## Bos taurus TOR1AIP2 – TOR1AIP2 protein [A5PKH0]

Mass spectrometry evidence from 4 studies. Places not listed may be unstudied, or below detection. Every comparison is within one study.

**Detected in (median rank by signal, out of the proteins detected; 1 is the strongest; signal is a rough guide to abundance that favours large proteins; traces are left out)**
testis: rank 1500 of 4400 (1 study)
cumulus cells: rank 1100 of 2100 (1 study)
granulosa cells: rank 1800 of 4100 (1 study)
kidney: rank 2300 of 5200 (1 study)